Title: PA5545 C4-dicarboxylate ABC transporter, Pseudomonas aeruginosa [Q9HT29]

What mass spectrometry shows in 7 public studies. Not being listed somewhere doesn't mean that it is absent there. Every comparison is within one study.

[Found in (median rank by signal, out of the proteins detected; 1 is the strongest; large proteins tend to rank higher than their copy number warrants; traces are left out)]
cultured cells | #1200 of 3800 (5 studies, 280 to 2300)

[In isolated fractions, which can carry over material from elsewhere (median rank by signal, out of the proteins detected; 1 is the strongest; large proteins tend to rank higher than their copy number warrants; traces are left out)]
cultured cells, culture medium | #110 of 590 (1 study)

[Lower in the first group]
oxaborole-resistant mutant 5 vs wild type — Pseudomonas aeruginosa cultured in LB medium to early stationary phase — 2.2× (n=4)
oxaborole-resistant mutant 7 vs wild type — Pseudomonas aeruginosa cultured in LB medium to early stationary phase — 2.2× (n=4)
oxaborole-resistant mutant 10 vs wild type — Pseudomonas aeruginosa cultured in LB medium to early stationary phase — 2.3× (n=4)
oxaborole-resistant mutant 11 vs wild type — Pseudomonas aeruginosa cultured in LB medium to early stationary phase — 1.9× (n=4)